## hnrnpa3 Heterogeneous nuclear ribonucleoprotein A3, Xenopus tropicalis [A0A803KIQ9]

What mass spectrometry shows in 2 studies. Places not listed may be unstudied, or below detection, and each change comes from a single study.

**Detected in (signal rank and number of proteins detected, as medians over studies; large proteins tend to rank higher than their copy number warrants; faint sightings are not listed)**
- toe tip | rank 260 of 2300 (1 study)
- toe tip with claw | rank 500 of 2100 (1 study)
- back skin | rank 600 of 2100 (1 study)

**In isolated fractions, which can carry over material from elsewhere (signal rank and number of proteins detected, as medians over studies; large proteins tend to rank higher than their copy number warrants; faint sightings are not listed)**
- skin, stratum corneum | rank 200 of 1200 (1 study)

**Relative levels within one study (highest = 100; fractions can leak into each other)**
- toe tip 100, toe tip with claw 34, back skin 29

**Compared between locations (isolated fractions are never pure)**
- clawless outer toe tips vs back skin, in Xenopus tropicalis: 2.6-fold higher (n=3)